# Caenorhabditis elegans CELE_F55A12.2 (Transmembrane protein) [H2KYZ8]

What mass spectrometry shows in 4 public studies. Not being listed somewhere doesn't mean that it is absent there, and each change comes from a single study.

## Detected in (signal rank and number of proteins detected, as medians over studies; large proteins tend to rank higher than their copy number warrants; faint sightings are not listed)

young adult: #1600 of 5400 (1 study)
whole organism: #3500 of 5300 (1 study)

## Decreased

whole L1 larvae of Caenorhabditis elegans (wild type N2); UV-B (60 mJ/cm2, 6 h) vs mock treatment: 4.3x (n=5)
whole adult C. elegans worms; day 15 vs day 1 of adulthood, wild type: quantified only in WT day 1 (n=4)